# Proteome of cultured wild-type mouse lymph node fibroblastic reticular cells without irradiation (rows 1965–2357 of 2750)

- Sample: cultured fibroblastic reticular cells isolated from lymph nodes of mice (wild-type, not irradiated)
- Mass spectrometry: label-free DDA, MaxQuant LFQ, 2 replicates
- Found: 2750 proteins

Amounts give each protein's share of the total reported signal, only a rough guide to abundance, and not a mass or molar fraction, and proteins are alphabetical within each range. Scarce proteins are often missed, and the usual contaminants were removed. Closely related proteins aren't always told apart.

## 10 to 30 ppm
ATP-binding cassette sub-family B member 6 (Abcb6); Iron-sulfur clusters transporter ABCB7, mitochondrial (Abcb7); Multidrug resistance-associated protein 1 (Abcc1); ATP-binding cassette sub-family D member 1 (Abcd1); ATP-binding cassette sub-family F member 3 (Abcf3); (Lyso)-N-acylphosphatidylethanolamine lipase (Abhd4); Acetyl-coenzyme A synthetase, cytoplasmic (Acss2); Disintegrin and metalloproteinase domain-containing protein 9 (Adam9); A disintegrin and metalloproteinase with thrombospondin motifs 2 (Adamts2); A disintegrin and metalloproteinase with thrombospondin motifs 5 (Adamts5); ADP-ribosylhydrolase ARH1 (Adprh); Afadin (Afdn); 1-acyl-sn-glycerol-3-phosphate acyltransferase alpha (Agpat1); Aldo-keto reductase family 1 member B7 (Akr1b7); Aflatoxin B1 aldehyde reductase member 2 (Akr7a2); RAC-alpha serine/threonine-protein kinase (Akt1); Aldehyde dehydrogenase family 16 member A1 (Aldh16a1).
Alpha-methylacyl-CoA racemase (Amacr); Ankyrin repeat domain-containing protein 13A (Ankrd13a); AP-1 complex subunit mu-1 (Ap1m1); AP-3 complex subunit sigma-1 (Ap3s1); Amyloid beta precursor like protein 2 (Aplp2); ADP-ribosylation factor 1 (Arf1/Arf3); ADP-ribosylation factor GTPase-activating protein 1 (Arfgap1); ADP-ribosylation factor GTPase-activating protein 3 (Arfgap3); Rho guanine nucleotide exchange factor 1 (Arhgef1); E3 ubiquitin-protein ligase ARIH1 (Arih1); ADP-ribosylation factor-like protein 3 (Arl3); Armadillo-like helical domain-containing protein 3 (Armh3); Actin-related protein 2/3 complex subunit 5-like protein (Arpc5l); Arf-GAP with SH3 domain, ANK repeat and PH domain-containing protein 1 (Asap1); Argininosuccinate lyase (Asl); Ubiquitin-like modifier-activating enzyme ATG7 (Atg7); Ataxin-2-like protein (Atxn2l).
Lipid droplet-regulating VLDL assembly factor AUP1 (Aup1); Tyrosine-protein kinase BAZ1B (Baz1b); Mitochondrial chaperone BCS1 (Bcs1l); Dual E2 ubiquitin-conjugating enzyme/E3 ubiquitin-protein ligase BIRC6 (Birc6); Bone morphogenetic protein 1 (Bmp1); 3'(2'),5'-bisphosphate nucleotidase 1 (Bpnt1); Bystin (Bysl); Calcium-binding and coiled-coil domain-containing protein 1 (Calcoco1); Calcium/calmodulin-dependent protein kinase type 1 (Camk1); Calcium/calmodulin-dependent protein kinase type II subunit gamma (Camk2g); Caspase-3 (Casp3); Coiled-coil domain-containing protein 80 (Ccdc80); Coiled-coil domain-containing protein 93 (Ccdc93); Vacuolar fusion protein CCZ1 homolog (Ccz1); CD2-associated protein (Cd2ap); Cyclin-dependent kinase 1 (Cdk1); Cyclin-dependent kinase 5 (Cdk5).
CDK5 regulatory subunit-associated protein 3 (Cdk5rap3); Complement factor D (Cfd); Calcium homeostasis endoplasmic reticulum protein (Cherp); Calcineurin B homologous protein 1 (Chp1); CDGSH iron-sulfur domain-containing protein 2 (Cisd2); C-type lectin domain family 2 member D (Clec2d); Bis(monoacylglycero)phosphate synthase CLN5 (Cln5); Citramalyl-CoA lyase, mitochondrial (Clybl); Coatomer subunit gamma-2 (Copg2); COP9 signalosome complex subunit 7a (Cops7a); Coatomer subunit zeta-2 (Copz2); Cleavage and polyadenylation specificity factor subunit 7 (Cpsf7); Protein disulfide isomerase Creld2 (Creld2); Cysteine-rich protein 2 (Crip2); Crk-like protein (Crkl); Alpha-crystallin B chain (Cryab); Cysteine sulfinic acid decarboxylase (Csad).
Casein kinase II subunit alpha' (Csnk2a2); Cleavage stimulation factor subunit 1 (Cstf1); C-terminal-binding protein 2 (Ctbp2); Cystathionine gamma-lyase (Cth); Cullin-4A (Cul4a); Decorin (Dcn); m7GpppX diphosphatase (Dcps); ATP-dependent RNA helicase DDX3Y (Ddx3y); ATP-dependent RNA helicase DDX42 (Ddx42); ATP-dependent RNA helicase DDX50 (Ddx50); Derlin-2 (Derl2); ATP-dependent RNA helicase DHX29 (Dhx29); ATP-dependent RNA helicase DHX30 (Dhx30); Protein diaphanous homolog 1 (Diaph1); DnaJ homolog subfamily B member 12 (Dnajb12); DnaJ homolog subfamily C member 1 (Dnajc1); Dynamin-1 (Dnm1).
Dual specificity protein phosphatase 3 (Dusp3); Dynein light chain Tctex-type 1 (Dynlt1); Delta(3,5)-Delta(2,4)-dienoyl-CoA isomerase, mitochondrial (Ech1); Proteasome adapter and scaffold protein ECM29 (Ecpas); Etoposide-induced protein 2.4 (Ei24); Translation initiation factor eIF2B subunit epsilon (Eif2b5); Eukaryotic initiation factor 4A-II (Eif4a2); Protein enabled homolog (Enah); Ectonucleoside triphosphate diphosphohydrolase 5 (Entpd5); Ephrin type-B receptor 3 (Ephb3); Bifunctional epoxide hydrolase 2 (Ephx2); Epidermal growth factor receptor substrate 15-like 1 (Eps15l1); Erbin (Erbin); Endoplasmic reticulum-Golgi intermediate compartment protein 3 (Ergic3); Persulfide dioxygenase ETHE1, mitochondrial (Ethe1); Exocyst complex component 2 (Exoc2); Exocyst complex component 6B (Exoc6b).
Oxaloacetate tautomerase FAHD1, mitochondrial (Fahd1); Ubiquitin-like FUBI-ribosomal protein eS30 fusion protein (Fau); Fibulin-5 (Fbln5); Acyl-coenzyme A diphosphatase FITM2 (Fitm2); Peptidyl-prolyl cis-trans isomerase FKBP5 (Fkbp5); Formin-like protein 3 (Fmnl3/Fmnl2); FERM domain-containing protein 8 (Frmd8); Ferric-chelate reductase 1 (FRRS1); Frizzled-1 (Fzd1); Frizzled-2 (Fzd2/Fzd7); Glucose-6-phosphatase 3 (G6pc3); Gamma-aminobutyric acid receptor-associated protein (Gabarap/Gabarapl1); Galactose mutarotase (Galm); Polypeptide N-acetylgalactosaminyltransferase 1 (Galnt1); Glutamate--cysteine ligase catalytic subunit (Gclc); Lysophospholipase D GDPD1 (Gdpd1); Ribosome-releasing factor 2, mitochondrial (Gfm2).
GDP-L-fucose synthase (Gfus); Gamma-glutamyl hydrolase (Ggh); Glycerol kinase (Gk/Gk2); Ganglioside GM2 activator (Gm2a); Guanine nucleotide-binding protein-like 3 (Gnl3); Golgin subfamily A member 5 (Golga5); Golgi phosphoprotein 3 (Golph3); Golgi-associated PDZ and coiled-coil motif-containing protein (Gopc); Golgi SNAP receptor complex member 2 (Gosr2); Glycerol-3-phosphate acyltransferase 3 (Gpat3); G-protein coupled receptor 176 (Gpr176); Integral membrane protein GPR180 (Gpr180); Growth factor receptor-bound protein 2 (Grb2); Progranulin (Grn); Glutathione S-transferase theta-3 (Gstt3); GTP-binding protein 4 (Gtpbp4); Glycogenin-1 (Gyg1).
Hydroxyacylglutathione hydrolase, mitochondrial (Hagh); Heparan-alpha-glucosaminide N-acetyltransferase (Hgsnat); Protein Hook homolog 3 (Hook3); Hippocalcin-like protein 1 (Hpcal1); HCLS1-binding protein 3 (Hs1bp3); Inactive hydroxysteroid dehydrogenase-like protein 1 (Hsdl1); Heat shock 70 kDa protein 13 (Hspa13); Heat shock 70 kDa protein 14 (Hspa14); Protein HTATIP2 (Htatip2); Interferon-activable protein 211 (Ifi211); Interferon gamma receptor 1 (Ifngr1); Insulin-like growth factor 2 mRNA-binding protein 2 (Igf2bp2); Protein Red (Ik); Interleukin-1 receptor type 1 (Il1r1); Interleukin-1 receptor accessory protein (Il1rap); Inosine-5'-monophosphate dehydrogenase 1 (Impdh1); Inositol polyphosphate-5-phosphatase A (Inpp5a).
Immunoglobulin superfamily containing leucine-rich repeat protein (Islr); Isochorismatase domain-containing protein 1 (Isoc1); T-cell immunomodulatory protein (Itfg1); Inositol 1,4,5-trisphosphate-gated calcium channel ITPR1 (Itpr1); Inositol 1,4,5-trisphosphate receptor-interacting protein-like 2 (Itpripl2); Protein jagunal homolog 1 (Jagn1); Junction plakoglobin (Jup); Keratinocyte-associated transmembrane protein 2 (Kct2); Kinesin-like protein KIF2A (Kif2a); Kin of IRRE-like protein 1 (Kirrel1); La-related protein 1 (Larp1); La-related protein 7 (Larp7); Lipid droplet-associated hydrolase (Ldah); Low-density lipoprotein receptor (Ldlr); Lysyl oxidase homolog 1 (Loxl1); Leucine-rich repeat-containing protein 58 (Lrrc58); Volume-regulated anion channel subunit LRRC8A (Lrrc8a).
Volume-regulated anion channel subunit LRRC8C (Lrrc8c); Endoplasmic reticulum mannosyl-oligosaccharide 1,2-alpha-mannosidase (Man1b1); Lysosomal alpha-mannosidase (Man2b1); Dual specificity mitogen-activated protein kinase kinase 2 (Map2k2); Dual specificity mitogen-activated protein kinase kinase 3 (Map2k3); E3 ubiquitin-protein ligase MARCHF5 (Marchf5); eEF1A lysine and N-terminal methyltransferase (Mettl13); Molybdate-anion transporter (Mfsd5); E3 ubiquitin-protein ligase MGRN1 (Mgrn1); MICOS complex subunit MIC13 (Micos13); Neprilysin (Mme); MMS19 nucleotide excision repair protein homolog (Mms19); Mitochondrial pyruvate carrier 1 (Mpc1); Mannose-P-dolichol utilization defect 1 protein (Mpdu1); Mas-related G-protein coupled receptor member F (Mrgprf); Large ribosomal subunit protein uL15m (Mrpl15); Large ribosomal subunit protein bL19m (Mrpl19).
Large ribosomal subunit protein bL21m (Mrpl21); Large ribosomal subunit protein mL44 (Mrpl44); Large ribosomal subunit protein mL45 (Mrpl45); Small ribosomal subunit protein mS23 (Mrps23); Small ribosomal subunit protein uS5m (Mrps5); Small ribosomal subunit protein uS7m (Mrps7); Small ribosomal subunit protein uS9m (Mrps9); Myosin light chain kinase, smooth muscle (Mylk); Unconventional myosin-Ie (Myo1e); NEDD8-activating enzyme E1 regulatory subunit (Nae1); NEDD4 family-interacting protein 1 (Ndfip1); NADH dehydrogenase [ubiquinone] 1 alpha subcomplex subunit 11 (Ndufa11); NADH dehydrogenase [ubiquinone] 1 alpha subcomplex subunit 2 (Ndufa2); Protein arginine methyltransferase NDUFAF7, mitochondrial (Ndufaf7); NADH dehydrogenase [ubiquinone] 1 beta subcomplex subunit 11, mitochondrial (Ndufb11); NADH dehydrogenase [ubiquinone] 1 beta subcomplex subunit 3 (Ndufb3); NADH dehydrogenase [ubiquinone] 1 beta subcomplex subunit 8, mitochondrial (Ndufb8).
Neogenin (Neo1); NHL repeat-containing protein 2 (Nhlrc2); Protein NipSnap homolog 3B (Nipsnap3b); Omega-amidase NIT2 (Nit2); Glycylpeptide N-tetradecanoyltransferase 2 (Nmt2); Nuclear protein localization protein 4 homolog (Nploc4); Nardilysin (Nrdc); RNA cytosine C(5)-methyltransferase NSUN2 (Nsun2); NudC domain-containing protein 1 (Nudcd1); Acyl-coenzyme A diphosphatase NUDT19 (Nudt19); ADP-sugar pyrophosphatase (Nudt5); Nucleoporin NUP35 (Nup35); UDP-N-acetylglucosamine--peptide N-acetylglucosaminyltransferase 110 kDa subunit (Ogt); Oxysterol-binding protein 1 (Osbp); Oxysterol-binding protein-related protein 11 (Osbpl11/Osbpl10); Oxysterol-binding protein-related protein 1 (Osbpl1a); Oxysterol-binding protein-related protein 9 (Osbpl9).
Protein kinase C and casein kinase II substrate protein 3 (Pacsin3); PALM2-AKAP2 fusion protein (Pakap); PRKC apoptosis WT1 regulator protein (Pawr); Protein PBDC1 (Pbdc1); Choline-phosphate cytidylyltransferase A (Pcyt1a/Pcyt1b); Phosducin-like protein 3 (Pdcl3); Astrocytic phosphoprotein PEA-15 (Pea15); Proline-, glutamic acid- and leucine-rich protein 1 (Pelp1); Peroxisomal membrane protein 11B (Pex11b); Peroxisomal membrane protein PEX14 (Pex14); Phosphatidylinositol 4-kinase alpha (Pi4ka); Phosphoinositide 3-kinase regulatory subunit 4 (Pik3r4); Phosphatidylinositol 5-phosphate 4-kinase type-2 gamma (Pip4k2c); Phosphatidylinositol transfer protein alpha isoform (Pitpna); Tissue-type plasminogen activator (Plat); Pleckstrin homology domain-containing family F member 1 (Plekhf1); Pleckstrin homology domain-containing family O member 2 (Plekho2).
Protein phosphatase methylesterase 1 (Ppme1); Serine/threonine-protein phosphatase PP1-gamma catalytic subunit (Ppp1cc); Phostensin (Ppp1r18); Serine/threonine-protein phosphatase 2A 65 kDa regulatory subunit A beta isoform (Ppp2r1b); Serine/threonine-protein phosphatase 6 regulatory subunit 3 (Ppp6r3); Lysosomal Pro-X carboxypeptidase (Prcp); Prolyl endopeptidase-like (Prepl); cAMP-dependent protein kinase catalytic subunit beta (Prkacb); 5'-AMP-activated protein kinase subunit gamma-1 (Prkag1); cAMP-dependent protein kinase type II-alpha regulatory subunit (Prkar2a); Protein kinase C alpha type (Prkca); Prolactin-2C2 (Prl2c2); Protein arginine N-methyltransferase 5 (Prmt5); Major prion protein (Prnp); Ribose-phosphate pyrophosphokinase 1 (Prps1); Phosphoribosyl pyrophosphate synthase-associated protein 1 (Prpsap1); Serine protease 23 (Prss23).
Peroxiredoxin-like 2A (Prxl2a); Phosphoserine phosphatase (Psph); Prostaglandin F2 receptor negative regulator (Ptgfrn); Phosphatidylglycerophosphatase and protein-tyrosine phosphatase 1 (Ptpmt1); Receptor-type tyrosine-protein phosphatase gamma (Ptprg); Probable peptidyl-tRNA hydrolase (Ptrh1); Pumilio homolog 3 (Pum3); KH domain-containing RNA-binding protein QKI (Qki); Rab11 family-interacting protein 5 (Rab11fip5); Ras-related protein Rab-12 (Rab12); Ras-related protein Rab-43 (Rab43); Ras-related protein Rab-4B (Rab4b); Double-strand-break repair protein rad21 homolog (Rad21); Ran-binding protein 3 (Ranbp3); Ras-related protein Rap-2a (Rap2a); Ras-related protein Rap-2b (Rap2b); Ras-related protein Rap-2c (Rap2c).
RNA-binding motif, single-stranded-interacting protein 1 (Rbms1/Rbms3); RNA-binding motif, single-stranded-interacting protein 2 (Rbms2); RNA binding motif protein, X-linked-like-1 (Rbmxl1); Retinol-binding protein 1 (Rbp1); Ribonuclease 4 (Rnase4); E3 ubiquitin-protein ligase RNF13 (Rnf13); E3 ubiquitin-protein ligase RNF213 (Rnf213); Protein XRP2 (Rp2); Protein Smaug homolog 1 (Samd4a); Sec1 family domain-containing protein 2 (Scfd2); Protein scribble homolog (Scrib); Secernin-1 (Scrn1); 45 kDa calcium-binding protein (Sdf4); Protein transport protein Sec61 subunit alpha isoform 2 (Sec61a2); Ethanolaminephosphotransferase 1 (Selenoi); Septin-5 (Septin5); Serine hydrolase-like protein (Serhl).
Small glutamine-rich tetratricopeptide repeat-containing protein alpha (Sgta); Endophilin-B2 (Sh3glb2); SH3 domain-containing kinase-binding protein 1 (Sh3kbp1); SH3 and PX domain-containing protein 2B (Sh3pxd2b); SHC-transforming protein 1 (Shc1); Tyrosine-protein phosphatase non-receptor type substrate 1 (Sirpa); Monocarboxylate transporter 1 (Slc16a1); Monocarboxylate transporter 4 (Slc16a3); Mitochondrial glutamate carrier 1 (Slc25a22); Solute carrier family 25 member 32 (Slc25a32); Zinc transporter 7 (Slc30a7); Acetyl-coenzyme A transporter 1 (Slc33a1); Solute carrier family 35 member B1 (Slc35b1); Proton-coupled amino acid transporter 1 (Slc36a1); Solute carrier family 38 member 10 (Slc38a10); Metal cation symporter ZIP14 (Slc39a14); Sugar transporter SWEET1 (Slc50a1).
Slit homolog 2 protein (Slit2); Stromal membrane-associated protein 1 (Smap1); Structural maintenance of chromosomes protein 1A (Smc1a); Structural maintenance of chromosomes flexible hinge domain-containing protein 1 (Smchd1); Cyclic GMP-AMP phosphodiesterase SMPDL3A (Smpdl3a); Synaptosomal-associated protein 23 (Snap23); Synaptosomal-associated protein 29 (Snap29); Synaptosomal-associated protein 47 (Snap47); SNW domain-containing protein 1 (Snw1); C-Jun-amino-terminal kinase-interacting protein 4 (Spag9); Sorcin (Sri); Serrate RNA effector molecule homolog (Srrt); Signal transducing adapter molecule 1 (Stam); Signal transducer and activator of transcription 1 (Stat1); Signal transducer and transcription activator 6 (Stat6); Stonin-1 (Ston1); Striatin-3 (Strn3).
Syntaxin-5 (Stx5); ATP-dependent RNA helicase SUPV3L1, mitochondrial (Supv3l1); E3 ubiquitin-protein ligase synoviolin (Syvn1); TBC1 domain family member 8B (Tbc1d8b); Tubulin-folding cofactor B (Tbcb); Transducin beta-like protein 3 (Tbl3); FAST kinase domain-containing protein 4 (Tbrg4); Tudor and KH domain-containing protein (Tdrkh); Testis-expressed protein 10 (Tex10); Transforming growth factor beta-1-induced transcript 1 protein (Tgfb1i1); THO complex subunit 6 homolog (Thoc6); Mitochondrial import inner membrane translocase subunit Tim29 (Timm29); Transmembrane protein 127 (Tmem127); Transmembrane protein 176B (Tmem176b); Transmembrane protein 245 (Tmem245); Transmembrane protein 41B (Tmem41b); Torsin-3A (Tor3a).
E3 ubiquitin/ISG15 ligase TRIM25 (Trim25); Tripartite motif-containing protein 3 (Trim3); TRIO and F-actin-binding protein (Triobp); Tubulin beta-2B chain (Tubb2b); Tubulin gamma-1 chain (Tubg1/Tubg2); UDP-N-acetylhexosamine pyrophosphorylase (Uap1); NEDD8-activating enzyme E1 catalytic subunit (Uba3); Ubiquitin-like modifier-activating enzyme 5 (Uba5); NEDD8-conjugating enzyme Ubc12 (Ube2m); Ubiquilin-1 (Ubqln1); Nucleolar transcription factor 1 (Ubtf); Ubiquitin carboxyl-terminal hydrolase isozyme L5 (Uchl5); Ubiquitin recognition factor in ER-associated degradation protein 1 (Ufd1); Ceramide glucosyltransferase (Ugcg); Protein unc-45 homolog A (Unc45a); Ubiquitin carboxyl-terminal hydrolase 7 (Usp7); U3 small nucleolar RNA-associated protein 15 homolog (Utp15).
Protein VAC14 homolog (Vac14); Intermembrane lipid transfer protein VPS13C (Vps13c); Vacuolar protein sorting-associated protein 45 (Vps45); Actin-binding protein WASF2 (Wasf2); WASH complex subunit 4 (Washc4); WD repeat-containing protein 26 (Wdr26); WD repeat-containing protein 43 (Wdr43); WD repeat domain phosphoinositide-interacting protein 1 (Wipi1); Exportin-7 (Xpo7); 5'-3' exoribonuclease 2 (Xrn2); Zinc finger CCCH domain-containing protein 15 (Zc3h15).

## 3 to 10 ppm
DCC-interacting protein 13-alpha (Appl1); tRNA-dihydrouridine(47) synthase [NAD(P)(+)]-like (Dus3l); Protein EFR3 homolog A (Efr3a); ER membrane protein complex subunit 10 (Emc10); Glutathione synthetase (Gss); Hepatocyte growth factor-regulated tyrosine kinase substrate (Hgs); Importin subunit alpha-5 (Kpna1); Large ribosomal subunit protein uL10m (Mrpl10); Nucleoporin NUP188 (Nup188); GPI inositol-deacylase (Pgap1); Serine/threonine-protein phosphatase 4 regulatory subunit 1 (Ppp4r1); Proteasome assembly chaperone 1 (Psmg1); Prostaglandin reductase 1 (Ptgr1); RNA-binding protein with multiple splicing (Rbpms); Receptor-interacting serine/threonine-protein kinase 1 (Ripk1); mRNA cap guanine-N(7) methyltransferase (Rnmt); Delta-sarcoglycan (Sgcd); Proton-coupled zinc antiporter SLC30A5 (Slc30a5); Sarcolemmal membrane-associated protein (Slmap); Mitochondrial import inner membrane translocase subunit Tim23 (Timm23); Delta(14)-sterol reductase TM7SF2 (Tm7sf2); Transmembrane protein 160 (Tmem160); Tumor necrosis factor receptor superfamily member 10B (Tnfrsf10b); U2 snRNP-associated SURP motif-containing protein (U2surp); WD repeat-containing protein 11 (Wdr11).